== Cell-surface glycoproteins of the human BV-173 B-cell precursor leukaemia line (rows 1–313 of 2507) ==

BV-173 is a Philadelphia chromosome-positive B-cell precursor leukaemia line, derived from chronic myeloid leukaemia in lymphoid blast crisis. Its live cells were surface-labelled via periodate oxidation of glycans and biocytin hydrazide. The labelled proteins were captured on neutravidin beads, digested on the beads and measured by label-free mass spectrometry as part of a survey of B-ALL surface proteomes.

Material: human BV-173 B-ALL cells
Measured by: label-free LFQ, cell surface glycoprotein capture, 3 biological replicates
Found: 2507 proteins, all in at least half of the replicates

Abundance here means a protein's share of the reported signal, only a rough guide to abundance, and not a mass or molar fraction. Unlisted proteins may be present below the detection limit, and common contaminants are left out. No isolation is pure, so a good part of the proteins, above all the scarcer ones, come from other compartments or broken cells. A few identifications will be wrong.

SLC3A2, Amino acid transporter heavy chain SLC3A2	5%, usual location: apical cell membrane and cell membrane
TFRC, Transferrin receptor protein 1	2.4%, usual location: cell membrane and melanosome
ACTG1, Actin, cytoplasmic 2	1.9%, usual location: cytoplasm and cytoskeleton
TUBA1B, Tubulin alpha-1B chain	1.8%, usual location: cytoplasm and cytoskeleton
SPN, Leukosialin	1.6%, usual location: membrane and cell projection
TUBB4B, Tubulin beta-4B chain	1.4%, usual location: cytoplasm and cytoskeleton
ATP1B3, Sodium/potassium-transporting ATPase subunit beta-3	1.3%, usual location: apical cell membrane and basolateral cell membrane
HSP90AB1, Heat shock protein HSP 90-beta	1.3%, usual location: cytoplasm and melanosome
ITGB1, Integrin beta-1	1.1%, usual location: cell membrane and cell projection
MYH9, Myosin-9	1%, usual location: cytoplasm and cytoskeleton
PRKDC, DNA-dependent protein kinase catalytic subunit	1%, usual location: nucleus and nucleolus
PLXNB2, Plexin-B2	0.93%, usual location: cell membrane
HSP90B1, Endoplasmin	0.89%, usual location: endoplasmic reticulum and sarcoplasmic reticulum lumen
BSG, Basigin	0.86%, usual location: melanosome and cell membrane
CD44, CD44 antigen	0.85%, usual location: cell membrane and cell projection
H4C1, Histone H4	0.84%, usual location: nucleus and chromosome
HSPD1, 60 kDa heat shock protein, mitochondrial	0.83%, usual location: mitochondrion
SLC7A5, Large neutral amino acids transporter small subunit 1	0.8%, usual location: apical cell membrane and cell membrane
ITGA4, Integrin alpha-4	0.72%, usual location: membrane
ATP1A1, Sodium/potassium-transporting ATPase subunit alpha-1	0.7%, usual location: cell membrane and basolateral cell membrane
PDIA3, Protein disulfide-isomerase A3	0.61%, usual location: endoplasmic reticulum and melanosome
RPS3, Small ribosomal subunit protein uS3	0.6%, usual location: cytoplasm and nucleus
RAN, GTP-binding nuclear protein Ran	0.52%, usual location: nucleus and cytoplasm
ITGAL, Integrin alpha-L	0.48%, usual location: cell membrane
H2BC14/H2BC15/H2BC9/…, Histone H2B type 1-M	0.48%, usual location: nucleus and chromosome
GLUD1/GLUD2, Glutamate dehydrogenase 1, mitochondrial	0.48%, usual location: mitochondrion and endoplasmic reticulum
RPS9, Small ribosomal subunit protein uS4	0.48%, usual location: cytoplasm and nucleus
CD19, B-lymphocyte antigen CD19	0.46%, usual location: cell membrane and membrane raft
HLA-DRA, HLA class II histocompatibility antigen, DR alpha chain	0.46%, usual location: cell membrane and endoplasmic reticulum
ENO1, Alpha-enolase	0.44%, usual location: cytoplasm and cell membrane
ITGA5, Integrin alpha-5	0.44%, usual location: cell membrane and cell junction
VIM, Vimentin	0.44%, usual location: cytoplasm and cytoskeleton
SLC1A5, Neutral amino acid transporter B(0)	0.43%, usual location: cell membrane and melanosome
TUBB, Tubulin beta chain	0.42%, usual location: cytoplasm and cytoskeleton
ATP5F1A, ATP synthase F(1) complex subunit alpha, mitochondrial	0.42%, usual location: mitochondrion and cell membrane
RPN1, Dolichyl-diphosphooligosaccharide--protein glycosyltransferase subunit 1	0.41%, usual location: endoplasmic reticulum and melanosome
TOP2B, DNA topoisomerase 2-beta	0.41%, usual location: nucleus and nucleolus
HNRNPU, Heterogeneous nuclear ribonucleoprotein U	0.4%, usual location: nucleus and chromosome
ADGRE5, Adhesion G protein-coupled receptor E5	0.4%, usual location: cell membrane and secreted
TUFM, Elongation factor Tu, mitochondrial	0.4%, usual location: mitochondrion
RPL4, Large ribosomal subunit protein uL4	0.38%, usual location: cytoplasm
HSPA8, Heat shock cognate 71 kDa protein	0.38%, usual location: cytoplasm and melanosome
EEF1A1/EEF1A1P5, Elongation factor 1-alpha 1	0.38%, usual location: cytoplasm and nucleus
HSP90AA1, Heat shock protein HSP 90-alpha	0.37%, usual location: nucleus and cytoplasm
PARP1, Poly [ADP-ribose] polymerase 1	0.37%, usual location: chromosome and nucleus
CANX, Calnexin	0.37%, usual location: endoplasmic reticulum and mitochondrion
ICAM1, Intercellular adhesion molecule 1	0.36%, usual location: membrane
INSR, Insulin receptor	0.36%, usual location: cell membrane and late endosome
PHB1, Prohibitin 1	0.35%, usual location: mitochondrion and nucleus
PTPRA, Receptor-type tyrosine-protein phosphatase alpha	0.35%, usual location: cell membrane and cell junction
SLC4A7, Sodium bicarbonate cotransporter 3	0.33%, usual location: basolateral cell membrane and apical cell membrane
RPS3A, Small ribosomal subunit protein eS1	0.33%, usual location: cytoplasm and nucleus
LY75, Lymphocyte antigen 75	0.33%, usual location: membrane
HLA-DRB1, HLA class II histocompatibility antigen, DRB1 beta chain	0.33%, usual location: cell membrane and endoplasmic reticulum
SLC25A6, ADP/ATP translocase 3	0.32%, usual location: mitochondrion and membrane
HSPA5, Endoplasmic reticulum chaperone BiP	0.31%, usual location: endoplasmic reticulum and melanosome
PHB2, Prohibitin-2	0.3%, usual location: mitochondrion and cytoplasm
H2AC20/H2AC18/H2AC14/…, Histone H2A type 2-C	0.3%, usual location: nucleus and chromosome
PKM, Pyruvate kinase PKM	0.29%, usual location: cytoplasm and nucleus
HLA-A, HLA class I histocompatibility antigen, A alpha chain	0.28%, usual location: cell membrane and endoplasmic reticulum
RPL13, Large ribosomal subunit protein eL13	0.28%, usual location: cytoplasm
RPS2, Small ribosomal subunit protein uS5	0.28%, usual location: cytoplasm and nucleus
HLA-B, HLA class I histocompatibility antigen, B alpha chain	0.28%, usual location: cell membrane and endoplasmic reticulum
RPS11, Small ribosomal subunit protein uS17	0.27%, usual location: cytoplasm and nucleus
GANAB, Neutral alpha-glucosidase AB	0.27%, usual location: endoplasmic reticulum and Golgi
UQCRC2, Cytochrome b-c1 complex subunit 2, mitochondrial	0.27%, usual location: mitochondrion
HSPB1, Heat shock protein beta-1	0.26%, usual location: cytoplasm and nucleus
ABCC1, Multidrug resistance-associated protein 1	0.26%, usual location: cell membrane and basolateral cell membrane
CD47, Leukocyte surface antigen CD47	0.26%, usual location: cell membrane
HYOU1, Hypoxia up-regulated protein 1	0.25%, usual location: endoplasmic reticulum
CD22, B-cell receptor CD22	0.25%, usual location: cell membrane
ITGB2, Integrin beta-2	0.24%, usual location: cell membrane and membrane raft
SLC39A10, Zinc transporter ZIP10	0.22%, usual location: cell membrane and apical cell membrane
CALR, Calreticulin	0.22%, usual location: endoplasmic reticulum and cytoplasm
SLC12A7, Solute carrier family 12 member 7	0.22%, usual location: cell membrane
ANXA6, Annexin A6	0.22%, usual location: cytoplasm and melanosome
PRDX1, Peroxiredoxin-1	0.21%, usual location: cytoplasm and melanosome
IMMT, MICOS complex subunit MIC60	0.2%, usual location: mitochondrion
SLC39A6, Zinc transporter ZIP6	0.2%, usual location: cell membrane and cell projection
LRPPRC, Leucine-rich PPR motif-containing protein, mitochondrial	0.2%, usual location: mitochondrion and nucleus
RPL10, Large ribosomal subunit protein uL16	0.19%, usual location: cytoplasm
MCM7, DNA replication licensing factor MCM7	0.19%, usual location: nucleus and chromosome
SLC25A5, ADP/ATP translocase 2	0.19%, usual location: mitochondrion and membrane
SLC43A3, Equilibrative nucleobase transporter 1	0.19%, usual location: basolateral cell membrane
HNRNPM, Heterogeneous nuclear ribonucleoprotein M	0.19%, usual location: nucleus and nucleolus
HSPA9, Stress-70 protein, mitochondrial	0.19%, usual location: mitochondrion and nucleus
H3C15, Histone H3.2	0.19%, usual location: nucleus and chromosome
DYNC1H1, Cytoplasmic dynein 1 heavy chain 1	0.19%, usual location: cytoplasm and cytoskeleton
RPS14, Small ribosomal subunit protein uS11	0.19%, usual location: cytoplasm and nucleus
RACK1, Small ribosomal subunit protein RACK1	0.18%, usual location: cell membrane and cytoplasm
SLC29A1, Equilibrative nucleoside transporter 1	0.18%, usual location: basolateral cell membrane and apical cell membrane
RPL17, Large ribosomal subunit protein uL22	0.18%, usual location: cytoplasm
SMARCA5, SWI/SNF-related matrix-associated actin-dependent regulator of chromatin subfamily A member 5	0.17%, usual location: nucleus and chromosome
B2M, Beta-2-microglobulin	0.17%, usual location: secreted and cell surface
RPL28, Large ribosomal subunit protein eL28	0.17%, usual location: cytoplasm
PTK7, Inactive tyrosine-protein kinase 7	0.17%, usual location: membrane and cell junction
EPRS1, Bifunctional glutamate/proline--tRNA ligase	0.17%, usual location: cytoplasm and cytosol
RPS15A, Small ribosomal subunit protein uS8	0.17%, usual location: cytoplasm and nucleus
RPL11, Large ribosomal subunit protein uL5	0.17%, usual location: nucleus and nucleolus
SLC38A5, Sodium-coupled neutral amino acid transporter 5	0.17%, usual location: cell membrane
RPS27A/UBB/UBC, Ubiquitin-ribosomal protein eS31 fusion protein	0.17%, usual location: cytoplasm and nucleus
LNPEP, Leucyl-cystinyl aminopeptidase	0.17%, usual location: cell membrane and secreted
VDAC2, Non-selective voltage-gated ion channel VDAC2	0.16%, usual location: mitochondrion and membrane
RPL23, Large ribosomal subunit protein uL14	0.16%, usual location: cytoplasm
CXCR4, C-X-C chemokine receptor type 4	0.16%, usual location: cell membrane and cell junction
RPL7, Large ribosomal subunit protein uL30	0.16%, usual location: cytoplasm
KMT2C, Histone-lysine N-methyltransferase 2C	0.16%, usual location: nucleus
RPS16, Small ribosomal subunit protein uS9	0.16%, usual location: cytoplasm and nucleus
SLC2A5, Solute carrier family 2, facilitated glucose transporter member 5	0.15%, usual location: apical cell membrane and cell membrane
SLC4A2, Anion exchange protein 2	0.15%, usual location: apical cell membrane and basolateral cell membrane
SLC12A2, Solute carrier family 12 member 2	0.15%, usual location: basolateral cell membrane
SLC2A1, Solute carrier family 2, facilitated glucose transporter member 1	0.15%, usual location: cell membrane and melanosome
PLXND1, Plexin-D1	0.15%, usual location: cell membrane and cell projection
IGF2R, Cation-independent mannose-6-phosphate receptor	0.15%, usual location: Golgi and endosome membrane
PDGFRB, Platelet-derived growth factor receptor beta	0.15%, usual location: cell membrane and cytoplasmic vesicle
LAIR1, Leukocyte-associated immunoglobulin-like receptor 1	0.15%, usual location: cell membrane
ICAM2, Intercellular adhesion molecule 2	0.15%, usual location: membrane and cell projection
ADAM10, Disintegrin and metalloproteinase domain-containing protein 10	0.15%, usual location: cell membrane and Golgi
RPLP2, Large ribosomal subunit protein P2	0.15%
DAG1, Dystroglycan 1	0.14%, usual location: secreted and extracellular space
CLTC, Clathrin heavy chain 1	0.14%, usual location: cytoplasmic vesicle membrane and membrane
SCARB1, Scavenger receptor class B member 1	0.14%, usual location: cell membrane and membrane
SLC1A4, Neutral amino acid transporter A	0.14%, usual location: membrane and melanosome
TRAP1, Heat shock protein 75 kDa, mitochondrial	0.14%, usual location: mitochondrion
VDAC3, Non-selective voltage-gated ion channel VDAC3	0.14%, usual location: mitochondrion and membrane
ALCAM, CD166 antigen	0.14%, usual location: cell membrane and cell projection
NEO1, Neogenin	0.14%, usual location: cell membrane
DNAJB11, DnaJ homolog subfamily B member 11	0.13%, usual location: endoplasmic reticulum
LMAN1, Protein ERGIC-53	0.13%, usual location: endoplasmic reticulum and Golgi
NOMO2/NOMO3, BOS complex subunit NOMO2	0.13%, usual location: endoplasmic reticulum
ACTC1/ACTA1, Actin, alpha cardiac muscle 1	0.13%, usual location: cytoplasm and cytoskeleton
PHGDH, D-3-phosphoglycerate dehydrogenase	0.13%
ICAM3, Intercellular adhesion molecule 3	0.13%, usual location: membrane
LMNB1, Lamin-B1	0.13%, usual location: nucleus
RPL24, Large ribosomal subunit protein eL24	0.13%, usual location: cytoplasm
MT-CO2, Cytochrome c oxidase subunit 2	0.13%, usual location: mitochondrion
NOP56, Nucleolar protein 56	0.13%, usual location: nucleus and nucleolus
RPS23, Small ribosomal subunit protein uS12	0.12%, usual location: cytoplasm and cytosol
RPL26, Large ribosomal subunit protein uL24	0.12%, usual location: cytoplasm
ATP5F1B, ATP synthase F(1) complex subunit beta, mitochondrial	0.12%, usual location: mitochondrion
ACAA2, 3-ketoacyl-CoA thiolase, mitochondrial	0.12%, usual location: mitochondrion
NPM1, Nucleophosmin	0.12%, usual location: nucleus and nucleolus
HSPE1, 10 kDa heat shock protein, mitochondrial	0.12%, usual location: mitochondrion
RPLP0/RPLP0P6, Large ribosomal subunit protein uL10	0.12%, usual location: nucleus and cytoplasm
CD74, HLA class II histocompatibility antigen gamma chain	0.12%, usual location: cell membrane and endoplasmic reticulum
PIEZO1, Piezo-type mechanosensitive ion channel component 1	0.12%, usual location: endoplasmic reticulum and cell membrane
RPL21, Large ribosomal subunit protein eL21	0.12%, usual location: cytoplasm and cytosol
DDX21, Nucleolar RNA helicase 2	0.12%, usual location: nucleus and nucleolus
COX5A, Cytochrome c oxidase subunit 5A, mitochondrial	0.12%, usual location: mitochondrion
RPL7A, Large ribosomal subunit protein eL8	0.12%, usual location: cytoplasm
RPN2, Dolichyl-diphosphooligosaccharide--protein glycosyltransferase subunit 2	0.12%, usual location: endoplasmic reticulum
TOP1, DNA topoisomerase 1	0.12%, usual location: nucleus and nucleolus
RPL18, Large ribosomal subunit protein eL18	0.12%, usual location: cytoplasm and cytosol
PTPRJ, Receptor-type tyrosine-protein phosphatase eta	0.12%, usual location: cell membrane and cell projection
CD99, CD99 antigen	0.12%, usual location: membrane
MCM6, DNA replication licensing factor MCM6	0.11%, usual location: nucleus and chromosome
COX4I1, Cytochrome c oxidase subunit 4 isoform 1, mitochondrial	0.11%, usual location: mitochondrion
C1QBP, Complement component 1 Q subcomponent-binding protein, mitochondrial	0.11%, usual location: mitochondrion and nucleus
P4HB, Protein disulfide-isomerase	0.11%, usual location: endoplasmic reticulum and melanosome
CD33, Myeloid cell surface antigen CD33	0.11%, usual location: cell membrane and peroxisome
ECH1, Delta(3,5)-Delta(2,4)-dienoyl-CoA isomerase, mitochondrial	0.11%, usual location: mitochondrion and peroxisome
FLNB, Filamin-B	0.11%, usual location: cytoplasm and cell cortex
XRCC5, X-ray repair cross-complementing protein 5	0.11%, usual location: nucleus and nucleolus
NNT, NAD(P) transhydrogenase, mitochondrial	0.11%, usual location: mitochondrion
CYC1, Cytochrome c1, heme protein, mitochondrial	0.11%, usual location: mitochondrion
ITGA6, Integrin alpha-6	0.11%, usual location: cell membrane
NUMA1, Nuclear mitotic apparatus protein 1	0.11%, usual location: nucleus and nucleoplasm
SF3B1, Splicing factor 3B subunit 1	0.11%, usual location: nucleus
FBL, rRNA 2'-O-methyltransferase fibrillarin	0.11%, usual location: nucleus and nucleolus
DDOST, Dolichyl-diphosphooligosaccharide--protein glycosyltransferase 48 kDa subunit	0.1%, usual location: endoplasmic reticulum
RPS4X, Small ribosomal subunit protein eS4, X isoform	0.1%, usual location: cytoplasm and nucleus
RPS7, Small ribosomal subunit protein eS7	0.1%, usual location: cytoplasm and cytoskeleton
SEMA4D, Semaphorin-4D	0.1%, usual location: cell membrane
PFKL, ATP-dependent 6-phosphofructokinase, liver type	0.1%, usual location: cytoplasm
PRPF8, Pre-mRNA-processing-splicing factor 8	0.1%, usual location: nucleus
RPL3, Large ribosomal subunit protein uL3	0.1%, usual location: nucleus and nucleolus
MYBBP1A, Myb-binding protein 1A	0.098%, usual location: cytoplasm and nucleus
CHD4, Chromodomain-helicase-DNA-binding protein 4	0.098%, usual location: nucleus and cytoplasm
HNRNPH1, Heterogeneous nuclear ribonucleoprotein H	0.098%, usual location: nucleus and nucleoplasm
MCM4, DNA replication licensing factor MCM4	0.097%, usual location: nucleus and chromosome
CNNM3, Metal transporter CNNM3	0.097%, usual location: cell membrane
DKC1, H/ACA ribonucleoprotein complex subunit DKC1	0.097%, usual location: nucleus and nucleolus
GNAI2, Guanine nucleotide-binding protein G(i) subunit alpha-2	0.096%, usual location: cytoplasm and cytoskeleton
RPL5, Large ribosomal subunit protein uL18	0.095%, usual location: cytoplasm and nucleus
ANO6, Anoctamin-6	0.095%, usual location: cell membrane
SHMT2, Serine hydroxymethyltransferase, mitochondrial	0.094%, usual location: mitochondrion and cytoplasm
XPO1, Exportin-1	0.092%, usual location: cytoplasm and nucleus
SYT1, Synaptotagmin-1	0.092%, usual location: cytoplasmic vesicle and secretory vesicle membrane
NPTN, Neuroplastin	0.092%, usual location: cell membrane and postsynaptic density
FLT3, Receptor-type tyrosine-protein kinase FLT3	0.091%, usual location: membrane and endoplasmic reticulum
ATP1A3, Sodium/potassium-transporting ATPase subunit alpha-3	0.091%, usual location: cell membrane
MATR3, Matrin-3	0.091%, usual location: nucleus
ELFN1, Protein ELFN1	0.09%, usual location: membrane and cell projection
MDH2, Malate dehydrogenase, mitochondrial	0.089%, usual location: mitochondrion
RAC2, Ras-related C3 botulinum toxin substrate 2	0.089%, usual location: cytoplasm
NOP58, Nucleolar protein 58	0.089%, usual location: nucleus and nucleolus
ABCE1, ATP-binding cassette sub-family E member 1	0.088%, usual location: cytoplasm and mitochondrion
ABCC4, ATP-binding cassette sub-family C member 4	0.088%, usual location: basolateral cell membrane and apical cell membrane
SLC25A3, Solute carrier family 25 member 3	0.087%, usual location: mitochondrion
GYPC, Glycophorin-C	0.087%, usual location: cell membrane
LBR, Delta(14)-sterol reductase LBR	0.087%, usual location: nucleus and endoplasmic reticulum
CAD, Multifunctional protein CAD	0.087%, usual location: cytoplasm and nucleus
NONO, Non-POU domain-containing octamer-binding protein	0.086%, usual location: nucleus and nucleolus
STT3B, Dolichyl-diphosphooligosaccharide--protein glycosyltransferase subunit STT3B	0.085%, usual location: endoplasmic reticulum
GAPDH, Glyceraldehyde-3-phosphate dehydrogenase	0.085%, usual location: cytoplasm and cytosol
ANPEP, Aminopeptidase N	0.085%, usual location: cell membrane
HNRNPC, Heterogeneous nuclear ribonucleoproteins C1/C2	0.084%, usual location: nucleus
DSP, Desmoplakin	0.084%, usual location: cell junction and desmosome
VARS1, Valine--tRNA ligase	0.084%
DDX39A, ATP-dependent RNA helicase DDX39A	0.083%, usual location: nucleus and cytoplasm
IGF1R, Insulin-like growth factor 1 receptor	0.083%, usual location: cell membrane
MRC2, C-type mannose receptor 2	0.083%, usual location: membrane
HNRNPA2B1, Heterogeneous nuclear ribonucleoproteins A2/B1	0.082%, usual location: nucleus and nucleoplasm
RPS8, Small ribosomal subunit protein eS8	0.082%, usual location: cytoplasm and membrane
RPL35A, Large ribosomal subunit protein eL33	0.082%, usual location: cytoplasm
LARS1, Leucine--tRNA ligase, cytoplasmic	0.082%, usual location: cytoplasm
PRDX3, Thioredoxin-dependent peroxide reductase, mitochondrial	0.081%, usual location: mitochondrion and cytoplasm
XRCC6, X-ray repair cross-complementing protein 6	0.08%, usual location: nucleus and chromosome
LRRC8C, Volume-regulated anion channel subunit LRRC8C	0.08%, usual location: cell membrane and endoplasmic reticulum
SNRNP200, U5 small nuclear ribonucleoprotein 200 kDa helicase	0.08%, usual location: nucleus
RPL19, Large ribosomal subunit protein eL19	0.079%, usual location: cytoplasm
RPS6, Small ribosomal subunit protein eS6	0.079%, usual location: cytoplasm and nucleus
CAND1, Cullin-associated NEDD8-dissociated protein 1	0.079%, usual location: cytoplasm and nucleus
MME, Neprilysin	0.079%, usual location: cell membrane
F11R, Junctional adhesion molecule A	0.079%, usual location: cell junction and tight junction
EEF2, Elongation factor 2	0.078%, usual location: cytoplasm and nucleus
IRAG2, Inositol 1,4,5-triphosphate receptor associated 2	0.078%, usual location: cytoplasm and endoplasmic reticulum
RPL27A, Large ribosomal subunit protein uL15	0.078%, usual location: cytoplasm
CCT3, T-complex protein 1 subunit gamma	0.077%, usual location: cytoplasm
HNRNPUL1, Heterogeneous nuclear ribonucleoprotein U-like protein 1	0.077%, usual location: nucleus
NAT10, RNA cytidine acetyltransferase	0.076%, usual location: nucleus and nucleolus
RALGPS2, Ras-specific guanine nucleotide-releasing factor RalGPS2	0.076%, usual location: cytoplasm and cell membrane
PFKP, ATP-dependent 6-phosphofructokinase, platelet type	0.076%, usual location: cytoplasm
EEF1G, Elongation factor 1-gamma	0.075%
GTF2I, General transcription factor II-I	0.075%, usual location: cytoplasm and nucleus
SLC16A1, Monocarboxylate transporter 1	0.074%, usual location: cell membrane and basolateral cell membrane
NDUFS1, NADH-ubiquinone oxidoreductase 75 kDa subunit, mitochondrial	0.074%, usual location: mitochondrion
USP34, Ubiquitin carboxyl-terminal hydrolase 34	0.074%
ATAD3A, ATPase family AAA domain-containing protein 3A	0.074%, usual location: mitochondrion
ELAVL1, ELAV-like protein 1	0.074%, usual location: cytoplasm and nucleus
OPA1, Dynamin-like GTPase OPA1, mitochondrial	0.073%, usual location: mitochondrion
STT3A, Dolichyl-diphosphooligosaccharide--protein glycosyltransferase subunit STT3A	0.073%, usual location: endoplasmic reticulum
PABPC1/PABPC3, Polyadenylate-binding protein 1	0.073%, usual location: cytoplasm and stress granule
RPL9, Large ribosomal subunit protein uL6	0.073%, usual location: cytoplasm
IQGAP1, Ras GTPase-activating-like protein IQGAP1	0.072%, usual location: cell membrane and nucleus
ATP11C, Phospholipid-transporting ATPase IG	0.072%, usual location: cell membrane and endoplasmic reticulum
FAM234A, Protein FAM234A	0.071%, usual location: membrane
UQCRC1, Cytochrome b-c1 complex subunit 1, mitochondrial	0.071%, usual location: mitochondrion
MYH10, Myosin-10	0.071%, usual location: cell projection and lamellipodium
IARS1, Isoleucine--tRNA ligase, cytoplasmic	0.07%, usual location: cytoplasm and cytosol
MKI67, Proliferation marker protein Ki-67	0.07%, usual location: chromosome and nucleus
NPC1, NPC intracellular cholesterol transporter 1	0.069%, usual location: late endosome membrane and lysosome
FASN, Fatty acid synthase	0.068%, usual location: cytoplasm and melanosome
RPS26/RPS26P11, Small ribosomal subunit protein eS26	0.068%, usual location: cytoplasm and cytosol
PDIA6, Protein disulfide-isomerase A6	0.067%, usual location: endoplasmic reticulum and cell membrane
RPS27, Small ribosomal subunit protein eS27	0.067%, usual location: cytoplasm and nucleus
TMEM30A, Cell cycle control protein 50A	0.067%, usual location: membrane and cell membrane
TOP2A, DNA topoisomerase 2-alpha	0.067%, usual location: cytoplasm and nucleus
CD58, Lymphocyte function-associated antigen 3	0.066%, usual location: cell membrane
SMC1A, Structural maintenance of chromosomes protein 1A	0.066%, usual location: nucleus and chromosome
CD46, Membrane cofactor protein	0.065%, usual location: cytoplasmic vesicle and secretory vesicle
RPL13A, Large ribosomal subunit protein uL13	0.065%, usual location: cytoplasm
RPL37A, Large ribosomal subunit protein eL43	0.064%, usual location: cytoplasm
NCL, Nucleolin	0.064%, usual location: nucleus and nucleolus
DARS1, Aspartate--tRNA ligase, cytoplasmic	0.063%, usual location: cytoplasm and cytosol
H1-2, Histone H1.2	0.063%, usual location: nucleus and chromosome
EIF4A1, Eukaryotic initiation factor 4A-I	0.062%, usual location: cytoplasm and perinuclear region
RPL12, Large ribosomal subunit protein uL11	0.062%, usual location: cytoplasm
RPL38, Large ribosomal subunit protein eL38	0.062%, usual location: cytoplasm
DLST, Dihydrolipoyllysine-residue succinyltransferase component of 2-oxoglutarate dehydrogenase complex, mitochondrial	0.062%, usual location: mitochondrion and nucleus
PPIA, Peptidyl-prolyl cis-trans isomerase A	0.061%, usual location: cytoplasm and secreted
RPL10A, Large ribosomal subunit protein uL1	0.061%, usual location: cytoplasm
RPL18A, Large ribosomal subunit protein eL20	0.061%, usual location: cytoplasm
ATP2A2, Sarcoplasmic/endoplasmic reticulum calcium ATPase 2	0.061%, usual location: endoplasmic reticulum and sarcoplasmic reticulum membrane
FH, Fumarate hydratase, mitochondrial	0.061%, usual location: mitochondrion and cytoplasm
IFI16, Gamma-interferon-inducible protein 16	0.061%, usual location: nucleus and cytoplasm
ENG, Endoglin	0.061%, usual location: cell membrane
MTCH2, Mitochondrial carrier homolog 2	0.061%, usual location: mitochondrion
SMC3, Structural maintenance of chromosomes protein 3	0.061%, usual location: nucleus and chromosome
PDCD6IP, Programmed cell death 6-interacting protein	0.06%, usual location: cytoplasm and cytosol
SLC43A1, Large neutral amino acids transporter small subunit 3	0.06%, usual location: cell membrane and apical cell membrane
JUP, Junction plakoglobin	0.059%, usual location: cell junction and adherens junction
TCP1, T-complex protein 1 subunit alpha	0.059%, usual location: cytoplasm and cytosol
PTPN6, Tyrosine-protein phosphatase non-receptor type 6	0.059%, usual location: cytoplasm and nucleus
LRRC8D, Volume-regulated anion channel subunit LRRC8D	0.059%, usual location: cell membrane and endoplasmic reticulum
GALNT2, Polypeptide N-acetylgalactosaminyltransferase 2	0.059%, usual location: Golgi and secreted
ATP5F1C, ATP synthase F(1) complex subunit gamma, mitochondrial	0.058%, usual location: mitochondrion
LAMP1, Lysosome-associated membrane glycoprotein 1	0.058%, usual location: lysosome and endosome membrane
RPL14, Large ribosomal subunit protein eL14	0.058%, usual location: cytoplasm
SLC38A1, Sodium-coupled neutral amino acid symporter 1	0.057%, usual location: cell membrane
NDUFA9, NADH dehydrogenase [ubiquinone] 1 alpha subcomplex subunit 9, mitochondrial	0.056%, usual location: mitochondrion
RARS1, Arginine--tRNA ligase, cytoplasmic	0.056%, usual location: cytoplasm and cytosol
STOML2, Stomatin-like protein 2, mitochondrial	0.056%, usual location: cell membrane and mitochondrion
KPNB1, Importin subunit beta-1	0.055%, usual location: cytoplasm and nucleus
HSPH1, Heat shock protein 105 kDa	0.055%, usual location: cytoplasm
CD99L2, CD99 antigen-like protein 2	0.055%, usual location: cell membrane and cell junction
RPS20, Small ribosomal subunit protein uS10	0.054%, usual location: cytoplasm
RPS18, Small ribosomal subunit protein uS13	0.054%, usual location: cytoplasm
UHRF1, E3 ubiquitin-protein ligase UHRF1	0.053%, usual location: nucleus
SLC7A1, High affinity cationic amino acid transporter 1	0.053%, usual location: cell membrane
RPL27, Large ribosomal subunit protein eL27	0.053%, usual location: cytoplasm and cytosol
TRIM28, Transcription intermediary factor 1-beta	0.052%, usual location: nucleus
RANBP2, E3 SUMO-protein ligase RanBP2	0.052%, usual location: nucleus and nuclear pore complex
ME2, NAD-dependent malic enzyme, mitochondrial	0.052%, usual location: mitochondrion
DDX5, Probable ATP-dependent RNA helicase DDX5	0.052%, usual location: nucleus and nucleolus
CCT8, T-complex protein 1 subunit theta	0.052%, usual location: cytoplasm and cytoskeleton
EIF3A, Eukaryotic translation initiation factor 3 subunit A	0.052%, usual location: cytoplasm
GOT2, Aspartate aminotransferase, mitochondrial	0.052%, usual location: mitochondrion and cell membrane
CSE1L, Exportin-2	0.051%, usual location: cytoplasm and nucleus
SCARF1, Scavenger receptor class F member 1	0.051%, usual location: membrane
ICOSLG, ICOS ligand	0.051%, usual location: cell membrane
HLA-C, HLA class I histocompatibility antigen, C alpha chain	0.051%, usual location: cell membrane and endoplasmic reticulum
SPTBN1, Spectrin beta chain, non-erythrocytic 1	0.051%, usual location: cytoplasm and cytoskeleton

The amino acid transporter heavy chain SLC3A2 (CD98) heads the list, with transferrin receptor, leukosialin, integrins beta-1, alpha-4 and alpha-5, CD44 and the B-cell marker CD19 also well represented. Heat shock proteins, histones and ribosomal proteins reflect intracellular carry-over in the pull-down.